## Mycobacterium tuberculosis infA, Translation initiation factor IF-1

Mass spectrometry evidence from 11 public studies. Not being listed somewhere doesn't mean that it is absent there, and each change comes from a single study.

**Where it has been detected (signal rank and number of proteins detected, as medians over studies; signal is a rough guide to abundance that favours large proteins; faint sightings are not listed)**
- cultured cells; rank 490 of 2100 (10 studies, middle half 200 to 580)

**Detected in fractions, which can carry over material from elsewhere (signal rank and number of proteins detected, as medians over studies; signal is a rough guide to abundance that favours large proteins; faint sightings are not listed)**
- cultured cells, culture medium; rank 170 of 730 (1 study)

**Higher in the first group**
- acid stress pH 4.5 vs pH 6.5, in culture filtrate of Mycobacterium tuberculosis clinical isolate S169 cultures: 1.9× (n=3)

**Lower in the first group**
- heme vs ferric citrate as sole iron source, in wild type, in Mycobacterium tuberculosis wild-type cultures: 3.3× (n=4)